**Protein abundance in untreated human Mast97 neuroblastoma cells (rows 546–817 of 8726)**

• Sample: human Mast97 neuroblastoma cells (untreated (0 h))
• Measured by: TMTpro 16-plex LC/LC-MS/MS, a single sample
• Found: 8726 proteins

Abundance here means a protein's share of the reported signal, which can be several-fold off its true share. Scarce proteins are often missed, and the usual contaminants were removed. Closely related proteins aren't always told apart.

• HNRNPH1 – Heterogeneous nuclear ribonucleoprotein H [P31943] | 0.033%
• PUF60 – Poly(U)-binding-splicing factor PUF60 [Q9UHX1] | 0.033%
• RPS6 – Small ribosomal subunit protein eS6 [P62753] | 0.033%
• ENO2 – Gamma-enolase [P09104] | 0.033%
• ACSL3 – Fatty acid CoA ligase Acsl3 [O95573] | 0.032%
• COPA – Coatomer subunit alpha [P53621] | 0.032%
• CNDP2 – Cytosolic non-specific dipeptidase [Q96KP4] | 0.032%
• PGD – 6-phosphogluconate dehydrogenase, decarboxylating [P52209] | 0.032%
• NNT – NAD(P) transhydrogenase, mitochondrial [Q13423] | 0.032%
• HARS1 – Histidine--tRNA ligase, cytoplasmic [P12081] | 0.032%
• IST1 – IST1 homolog [P53990] | 0.032%
• RPS4Y1 – Small ribosomal subunit protein eS4, Y isoform 1 [P22090] | 0.032%
• TAF15 – TATA-binding protein-associated factor 2N [Q92804] | 0.032%
• COX6B1 – Cytochrome c oxidase subunit 6B1 [P14854] | 0.032%
• GNAI1 – Guanine nucleotide-binding protein G(i) subunit alpha-1 [P63096] | 0.032%
• ACTN4 – Alpha-actinin-4 [O43707] | 0.032%
• TLN1 – Talin-1 [Q9Y490] | 0.032%
• MAPRE1 – Microtubule-associated protein RP/EB family member 1 [Q15691] | 0.031%
• RRP9 – U3 small nucleolar RNA-interacting protein 2 [O43818] | 0.031%
• GNAI3 – Guanine nucleotide-binding protein G(i) subunit alpha-3 [P08754] | 0.031%
• B4DMD1 – cDNA FLJ53360, highly similar to Heterogeneous nuclear ribonucleoprotein R | 0.031%
• SMC2 – Structural maintenance of chromosomes protein 2 [O95347] | 0.031%
• CISD2 – CDGSH iron-sulfur domain-containing protein 2 [Q8N5K1] | 0.031%
• UBE2M_59070068_290aa | 0.031%
• PSMD13 – 26S proteasome non-ATPase regulatory subunit 13 [Q9UNM6] | 0.031%
• UBE2M – NEDD8-conjugating enzyme Ubc12 [P61081] | 0.031%
• NAA15 – N-alpha-acetyltransferase 15, NatA auxiliary subunit [Q9BXJ9] | 0.031%
• MARCKSL1 – MARCKS-related protein [P49006] | 0.031%
• SSB – Lupus La protein [P05455] | 0.031%
• MTCH2 – Mitochondrial carrier homolog 2 [Q9Y6C9] | 0.031%
• NAP1L4 – NAP1L4/NUTM1D fusion protein [A0A2U9QGI0] | 0.031%
• SMARCA4 – SWI/SNF-related matrix-associated actin-dependent regulator of chromatin subfamily A member 4 [P51532] | 0.031%
• UBE2N – Ubiquitin-conjugating enzyme E2 N [P61088] | 0.031%
• PFDN1 – Prefoldin subunit 1 [O60925] | 0.03%
• AHSA1 – Activator of 90 kDa heat shock protein ATPase homolog 1 [O95433] | 0.03%
• KPNA4 – Importin subunit alpha-3 [O00629] | 0.03%
• GNB4 – Guanine nucleotide-binding protein subunit beta-4 [Q9HAV0] | 0.03%
• PSMD6 – 26S proteasome non-ATPase regulatory subunit 6 [Q15008] | 0.03%
• NSDHL – Sterol-4-alpha-carboxylate 3-dehydrogenase, decarboxylating [Q15738] | 0.03%
• RPS15A – Small ribosomal subunit protein uS8 [P62244] | 0.03%
• DYNC1I1 – Cytoplasmic dynein 1 intermediate chain 1 [O14576] | 0.03%
• GMPS – GMP synthase [glutamine-hydrolyzing] [P49915] | 0.03%
• NAMPT – Nicotinamide phosphoribosyltransferase [P43490] | 0.03%
• LONP1 – Lon protease homolog, mitochondrial [P36776] | 0.03%
• CCT6B – T-complex protein 1 subunit zeta-2 [Q92526] | 0.03%
• TUBB4A – Tubulin beta-4A chain [M0QYM7] | 0.03%
• AKR1A1 – Aldo-keto reductase family 1 member A1 [P14550] | 0.03%
• A0A1W2PNV4 – Actin-related protein 2/3 complex subunit 1A | 0.03%
• KIF5C – Kinesin heavy chain isoform 5C [O60282] | 0.03%
• ATIC – Bifunctional purine biosynthesis protein ATIC [P31939] | 0.03%
• SMARCA1 – SWI/SNF-related matrix-associated actin-dependent regulator of chromatin subfamily A member 1 [P28370] | 0.03%
• ARPC1A – Actin-related protein 2/3 complex subunit 1A [Q92747] | 0.03%
• ANXA5 – Annexin A5 [P08758] | 0.03%
• PSMB7 – Proteasome subunit beta type-7 [Q99436] | 0.03%
• HNRNPUL2 – Heterogeneous nuclear ribonucleoprotein U-like protein 2 [Q1KMD3] | 0.03%
• UMPS – Uridine 5'-monophosphate synthase [P11172] | 0.029%
• RRP12 – RRP12-like protein [Q5JTH9] | 0.029%
• DCTN1 – Dynactin subunit 1 [Q14203] | 0.029%
• RPL17 – Large ribosomal subunit protein uL22 [P18621] | 0.029%
• DHX30 – ATP-dependent RNA helicase DHX30 [Q7L2E3] | 0.029%
• EIF3J – Eukaryotic translation initiation factor 3 subunit J [O75822] | 0.029%
• GLUD1 – Glutamate dehydrogenase 1, mitochondrial [P00367] | 0.029%
• HK2 – Hexokinase-2 [P52789] | 0.029%
• RBM12 – RNA-binding protein 12 [Q9NTZ6] | 0.029%
• NSUN2 – RNA cytosine C(5)-methyltransferase NSUN2 [Q08J23] | 0.029%
• RFC4 – Replication factor C subunit 4 [P35249] | 0.029%
• EIF4G1 – Eukaryotic translation initiation factor 4 gamma 1 [Q04637] | 0.029%
• AFG2A – ATPase family gene 2 protein homolog A [Q8NB90] | 0.029%
• SRSF10 – Serine/arginine-rich splicing factor 10 [O75494] | 0.028%
• B3KT18 – Glutamate dehydrogenase | 0.028%
• ELOB – Elongin-B [Q15370] | 0.028%
• ARPC4 – Actin-related protein 2/3 complex subunit 4 [P59998] | 0.028%
• VPS4B – Vacuolar protein sorting-associated protein 4B [O75351] | 0.028%
• SELENOH – Selenoprotein H [Q8IZQ5] | 0.028%
• TXNDC5 – Thioredoxin domain-containing protein 5 [Q8NBS9] | 0.028%
• PAK2 – Serine/threonine-protein kinase PAK 2 [Q13177] | 0.028%
• RALY – RNA-binding protein Raly [Q9UKM9] | 0.028%
• SUCLA2 – Succinate--CoA ligase [ADP-forming] subunit beta, mitochondrial [Q9P2R7] | 0.028%
• KHDRBS3 – KH domain-containing, RNA-binding, signal transduction-associated protein 3 [O75525] | 0.028%
• GOT1 – Aspartate aminotransferase, cytoplasmic [P17174] | 0.028%
• KHDRBS3_136469737_470aa | 0.028%
• DDX21 – Nucleolar RNA helicase 2 [Q9NR30] | 0.028%
• COMT – Catechol O-methyltransferase [P21964] | 0.028%
• RRM1 – Ribonucleoside-diphosphate reductase large subunit [P23921] | 0.028%
• PRPF6 – Pre-mRNA-processing factor 6 [O94906] | 0.028%
• DCLK2 – Serine/threonine-protein kinase DCLK2 [Q8N568] | 0.027%
• ACOT7 – Cytosolic acyl coenzyme A thioester hydrolase [O00154] | 0.027%
• XPO1 – Exportin-1 [O14980] | 0.027%
• LETM1 – Mitochondrial proton/calcium exchanger protein [O95202] | 0.027%
• FXR2_7518068_746aa | 0.027%
• RPL27A – Large ribosomal subunit protein uL15 [P46776] | 0.027%
• LMNA – Prelamin-A/C [P02545] | 0.027%
• MTA2 – Metastasis-associated protein MTA2 [O94776] | 0.027%
• E7EVH7 – Kinesin light chain | 0.027%
• KLC1 – Kinesin light chain 1 [Q07866] | 0.027%
• HNRNPF – Heterogeneous nuclear ribonucleoprotein F [P52597] | 0.027%
• RPL8 – Large ribosomal subunit protein uL2 [P62917] | 0.027%
• B4DGB3 – Kinesin light chain | 0.027%
• PSMA4 – Proteasome subunit alpha type-4 [P25789] | 0.027%
• UQCRC2 – Cytochrome b-c1 complex subunit 2, mitochondrial [P22695] | 0.027%
• SPTBN2 – Spectrin beta chain, non-erythrocytic 2 [O15020] | 0.027%
• TPR – Nucleoprotein TPR [P12270] | 0.027%
• SF3B3 – Splicing factor 3B subunit 3 [Q15393] | 0.027%
• CAP1 – Adenylyl cyclase-associated protein 1 [Q01518] | 0.027%
• PPP2CB – Serine/threonine-protein phosphatase 2A catalytic subunit beta isoform [P62714] | 0.027%
• DNM1L – Dynamin-1-like protein [D3DUW5] | 0.026%
• ARPC3 – Actin-related protein 2/3 complex subunit 3 [O15145] | 0.026%
• HNRNPH3 – Heterogeneous nuclear ribonucleoprotein H3 [P31942] | 0.026%
• ABCE1 – ATP-binding cassette sub-family E member 1 [P61221] | 0.026%
• CMBL – Carboxymethylenebutenolidase homolog [Q96DG6] | 0.026%
• ARFIP1 – Arfaptin-1 [P53367] | 0.026%
• PPP2CA – Serine/threonine-protein phosphatase 2A catalytic subunit alpha isoform [P67775] | 0.026%
• B4DNA3 – Adenylyl cyclase-associated protein | 0.026%
• ALYREF – THO complex subunit 4 [Q86V81] | 0.026%
• KIF5A – Kinesin heavy chain isoform 5A [Q12840] | 0.026%
• MINK1 – Misshapen-like kinase 1 [Q8N4C8] | 0.026%
• CEP170 – Centrosomal protein of 170 kDa [Q5SW79] | 0.026%
• ATP5F1C – ATP synthase F(1) complex subunit gamma, mitochondrial [P36542] | 0.026%
• BYSL – Bystin [Q13895] | 0.026%
• FXR2 – RNA-binding protein FXR2 [P51116] | 0.026%
• DEK – Protein DEK [P35659] | 0.026%
• MTHFD1L – Formyltetrahydrofolate synthetase [B7ZM99] | 0.026%
• MSH2 – DNA mismatch repair protein Msh2 [P43246] | 0.026%
• ARCN1 – Coatomer subunit delta [P48444] | 0.026%
• NARS1 – Asparagine--tRNA ligase, cytoplasmic [O43776] | 0.026%
• GTF2I – General transcription factor II-I [P78347] | 0.026%
• CRABP1 – Cellular retinoic acid-binding protein 1 [P29762] | 0.026%
• RSF1 – Remodeling and spacing factor 1 [Q96T23] | 0.026%
• NDUFA4 – Cytochrome c oxidase subunit NDUFA4 [O00483] | 0.026%
• GABARAPL2 – Gamma-aminobutyric acid receptor-associated protein-like 2 [P60520] | 0.026%
• SARS1 – Serine--tRNA ligase, cytoplasmic [P49591] | 0.026%
• PCBP3 – Poly(rC)-binding protein 3 [P57721] | 0.026%
• AIMP2 – Aminoacyl tRNA synthase complex-interacting multifunctional protein 2 [Q13155] | 0.026%
• ACIN1 – Apoptotic chromatin condensation inducer in the nucleus [E7EQT4] | 0.025%
• DLD – Dihydrolipoyl dehydrogenase, mitochondrial [P09622] | 0.025%
• PSMC6 – 26S proteasome regulatory subunit 10B [P62333] | 0.025%
• PPA2 – Inorganic pyrophosphatase 2, mitochondrial [Q9H2U2] | 0.025%
• TARS1 – Threonine--tRNA ligase 1, cytoplasmic [P26639] | 0.025%
• GNAO1 – Guanine nucleotide-binding protein G(o) subunit alpha [P09471] | 0.025%
• RPL29 – Large ribosomal subunit protein eL29 [P47914] | 0.025%
• RNH1 – Ribonuclease inhibitor [P13489] | 0.025%
• IPO7 – Importin-7 [O95373] | 0.025%
• BLVRA – Biliverdin reductase A [P53004] | 0.025%
• AIMP1 – Aminoacyl tRNA synthase complex-interacting multifunctional protein 1 [Q12904] | 0.025%
• WDR82 – WD repeat-containing protein 82 [Q6UXN9] | 0.025%
• XRCC1 – DNA repair protein XRCC1 [P18887] | 0.025%
• RPS12 – Small ribosomal subunit protein eS12 [P25398] | 0.025%
• CTBP1 – C-terminal-binding protein 1 [Q13363] | 0.025%
• ARF1 – ADP-ribosylation factor 1 [P84077] | 0.025%
• RANBP2 – E3 SUMO-protein ligase RanBP2 [P49792] | 0.025%
• RANBP2_109335999_3245aa | 0.025%
• EIF2B3 – Translation initiation factor eIF2B subunit gamma [Q9NR50] | 0.025%
• PSMD14 – 26S proteasome non-ATPase regulatory subunit 14 [O00487] | 0.024%
• RTN3 – Reticulon-3 [O95197] | 0.024%
• MTA1 – Metastasis-associated protein MTA1 [Q13330] | 0.024%
• GLG1 – Golgi apparatus protein 1 [Q92896] | 0.024%
• SRRT – Serrate RNA effector molecule homolog [Q9BXP5] | 0.024%
• MDN1 – Midasin [Q9NU22] | 0.024%
• EIF4H – Eukaryotic translation initiation factor 4H [Q15056] | 0.024%
• DBNL – Drebrin-like protein [Q9UJU6] | 0.024%
• SLIRP – SRA stem-loop-interacting RNA-binding protein, mitochondrial [Q9GZT3] | 0.024%
• RPL18 – Large ribosomal subunit protein eL18 [Q07020] | 0.024%
• PRPF8 – Pre-mRNA-processing-splicing factor 8 [Q6P2Q9] | 0.024%
• DKFZp781L0540 – Uncharacterized protein DKFZp781L0540 [Q7Z3K9] | 0.024%
• CHD4 – Chromodomain-helicase-DNA-binding protein 4 [Q14839] | 0.024%
• STRBP – Spermatid perinuclear RNA-binding protein [Q96SI9] | 0.024%
• NSFL1C – NSFL1 cofactor p47 [Q9UNZ2] | 0.024%
• DNAJC8 – DnaJ homolog subfamily C member 8 [O75937] | 0.024%
• ARF5 – ADP-ribosylation factor 5 [P84085] | 0.024%
• TCERG1 – Transcription elongation regulator 1 [O14776] | 0.024%
• ATP5F1D – ATP synthase F(1) complex subunit delta, mitochondrial [P30049] | 0.024%
• MAOA – Amine oxidase [flavin-containing] A [P21397] | 0.024%
• MAOB – Amine oxidase [flavin-containing] B [P27338] | 0.024%
• HMGN2 – Non-histone chromosomal protein HMG-17 [P05204] | 0.024%
• MAP2K2 – Dual specificity mitogen-activated protein kinase kinase 2 [P36507] | 0.024%
• SART3 – Spliceosome associated factor 3, U4/U6 recycling protein [Q15020] | 0.024%
• HNRNPD – Heterogeneous nuclear ribonucleoprotein D0 [Q14103] | 0.024%
• M0QYT0 – RRM domain-containing protein | 0.024%
• COPG1 – Coatomer subunit gamma-1 [Q9Y678] | 0.024%
• ADH5 – Alcohol dehydrogenase class-3 [P11766] | 0.024%
• GTF2A2 – Transcription initiation factor IIA subunit 2 [P52657] | 0.024%
• GPS1 – COP9 signalosome complex subunit 1 [Q13098] | 0.024%
• SRP14 – Signal recognition particle 14 kDa protein [P37108] | 0.024%
• HNRNPDL – Heterogeneous nuclear ribonucleoprotein D-like [O14979] | 0.024%
• CTBP2 – C-terminal-binding protein 2 [P56545] | 0.024%
• NSF – Vesicle-fusing ATPase [P46459] | 0.024%
• LASP1 – LIM and SH3 domain protein 1 [Q14847] | 0.023%
• COPG2 – Coatomer subunit gamma-2 [Q9UBF2] | 0.023%
• ADNP – Activity-dependent neuroprotector homeobox protein [Q9H2P0] | 0.023%
• RPL10A – Large ribosomal subunit protein uL1 [P62906] | 0.023%
• CBX5 – Chromobox protein homolog 5 [P45973] | 0.023%
• PLEC – Plectin [Q15149] | 0.023%
• RBBP7 – Histone-binding protein RBBP7 [Q16576] | 0.023%
• FTO – Alpha-ketoglutarate-dependent dioxygenase FTO [Q9C0B1] | 0.023%
• ETF1 – Eukaryotic peptide chain release factor subunit 1 [P62495] | 0.023%
• SEC11A – Signal peptidase complex catalytic subunit SEC11A [P67812] | 0.023%
• PHF6 – PHD finger protein 6 [Q8IWS0] | 0.023%
• HDAC1 – Histone deacetylase 1 [Q13547] | 0.023%
• HSP90AA5P – Putative heat shock protein HSP 90-alpha A5 [Q58FG0] | 0.023%
• MAGED2 – Melanoma-associated antigen D2 [Q9UNF1] | 0.023%
• CSNK1A1 – Casein kinase I isoform alpha [P48729] | 0.023%
• ATAD3B – ATPase family AAA domain-containing protein 3B [Q5T9A4] | 0.023%
• Tag-143 – customer FKBP | 0.023%
• EIF2S3 – Eukaryotic translation initiation factor 2 subunit 3 [P41091] | 0.023%
• CBS – Cystathionine beta-synthase [P35520] | 0.023%
• ATXN2L – Ataxin-2-like protein [Q8WWM7] | 0.023%
• ATAD3A – ATPase family AAA domain-containing protein 3A [Q9NVI7] | 0.023%
• SMARCC1 – SWI/SNF complex subunit SMARCC1 [Q92922] | 0.023%
• EIF2S2 – Eukaryotic translation initiation factor 2 subunit 2 [P20042] | 0.023%
• DPYSL4 – Dihydropyrimidinase-related protein 4 [O14531] | 0.023%
• PFKM – ATP-dependent 6-phosphofructokinase, muscle type [P08237] | 0.023%
• RANGAP1 – Ran GTPase-activating protein 1 [P46060] | 0.023%
• G6PD – Glucose-6-phosphate 1-dehydrogenase [P11413] | 0.023%
• ANK2 – Ankyrin-2 [A0A5F9ZGY3] | 0.023%
• SF3A1 – Splicing factor 3A subunit 1 [Q15459] | 0.022%
• CHCHD3 – MICOS complex subunit MIC19 [C9JRZ6] | 0.022%
• NDUFA2 – NADH dehydrogenase [ubiquinone] 1 alpha subcomplex subunit 2 [O43678] | 0.022%
• SLC3A2 – Amino acid transporter heavy chain SLC3A2 [P08195] | 0.022%
• VPS29 – Vacuolar protein sorting-associated protein 29 [Q9UBQ0] | 0.022%
• MAPK1 – Mitogen-activated protein kinase 1 [P28482] | 0.022%
• USP14 – Ubiquitin carboxyl-terminal hydrolase 14 [P54578] | 0.022%
• PRPF40A – Pre-mRNA-processing factor 40 homolog A [O75400] | 0.022%
• STT3A – Dolichyl-diphosphooligosaccharide--protein glycosyltransferase subunit STT3A [P46977] | 0.022%
• ACSL4 – Long-chain-fatty-acid--CoA ligase 4 [O60488] | 0.022%
• CALM2 – Calmodulin-2 [P0DP24] | 0.022%
• USP5 – Ubiquitin carboxyl-terminal hydrolase 5 [P45974] | 0.022%
• DDOST – Dolichyl-diphosphooligosaccharide--protein glycosyltransferase 48 kDa subunit [P39656] | 0.022%
• SF3B1 – Splicing factor 3B subunit 1 [O75533] | 0.022%
• TOP1 – DNA topoisomerase 1 [P11387] | 0.022%
• F8W031 – DUF3456 domain-containing protein | 0.022%
• PDCD6IP – Programmed cell death 6-interacting protein [Q8WUM4] | 0.022%
• DBN1 – Drebrin [Q16643] | 0.022%
• CBR1 – Carbonyl reductase [NADPH] 1 [P16152] | 0.022%
• RAB6A – Ras-related protein Rab-6A [P20340] | 0.022%
• NAXE – NAD(P)H-hydrate epimerase [Q8NCW5] | 0.022%
• ATP2A3 – Sarcoplasmic/endoplasmic reticulum calcium ATPase 3 [Q93084] | 0.022%
• SNRNP40 – U5 small nuclear ribonucleoprotein 40 kDa protein [Q96DI7] | 0.022%
• XRN2 – 5'-3' exoribonuclease 2 [Q9H0D6] | 0.022%
• F8VP03 – DUF3456 domain-containing protein | 0.022%
• CUL1 – Cullin-1 [Q13616] | 0.022%
• DCTPP1 – dCTP pyrophosphatase 1 [Q9H773] | 0.022%
• DIABLO – Diablo IAP-binding mitochondrial protein [Q9NR28] | 0.022%
• MYL6 – Myosin light polypeptide 6 [P60660] | 0.022%
• GALNT2 – Polypeptide N-acetylgalactosaminyltransferase 2 [Q10471] | 0.021%
• RPL38 – Large ribosomal subunit protein eL38 [P63173] | 0.021%
• KPNA3 – Importin subunit alpha-4 [O00505] | 0.021%
• ERP44 – Endoplasmic reticulum resident protein 44 [Q9BS26] | 0.021%
• HARS2 – Histidine--tRNA ligase, mitochondrial [P49590] | 0.021%
• STAU1 – Double-stranded RNA-binding protein Staufen homolog 1 [O95793] | 0.021%
• CARM1 – Histone-arginine methyltransferase CARM1 [Q86X55] | 0.021%
• CTTN – Src substrate cortactin [Q14247] | 0.021%
• HDLBP – Vigilin [Q00341] | 0.021%
• CSDE1 – Cold shock domain-containing protein E1 [O75534] | 0.021%
• NDUFAB1 – Acyl carrier protein, mitochondrial [O14561] | 0.021%
• ZC3H18 – Zinc finger CCCH domain-containing protein 18 [Q86VM9] | 0.021%
• EIF3D – Eukaryotic translation initiation factor 3 subunit D [O15371] | 0.021%
• BTF3L4 – Transcription factor BTF3 homolog 4 [Q96K17] | 0.021%
• SNRPG – Small nuclear ribonucleoprotein G [P62308] | 0.021%
• PGRMC1 – Membrane-associated progesterone receptor component 1 [O00264] | 0.021%
• DDX46 – Probable ATP-dependent RNA helicase DDX46 [Q7L014] | 0.021%
• AK2 – Adenylate kinase 2, mitochondrial [P54819] | 0.021%
• CALU – Calumenin [O43852] | 0.021%
• SMC3 – Structural maintenance of chromosomes protein 3 [Q9UQE7] | 0.021%
• SYNPO2 – Synaptopodin-2 [Q9UMS6] | 0.021%
• RPL18A – Large ribosomal subunit protein eL20 [Q02543] | 0.021%
• ACTN1 – Alpha-actinin-1 [P12814] | 0.021%
• SEPTIN11 – Septin-11 [Q9NVA2] | 0.021%
• RTCB – RNA-splicing ligase RtcB homolog [Q9Y3I0] | 0.021%
• PRPS2 – Ribose-phosphate pyrophosphokinase 2 [P11908] | 0.021%
• CHD3 – Chromodomain-helicase-DNA-binding protein 3 [Q12873] | 0.021%
• GNAS – Guanine nucleotide-binding protein G(s) subunit alpha isoforms short [P63092] | 0.021%
• KARS1 – Lysine--tRNA ligase [Q15046] | 0.021%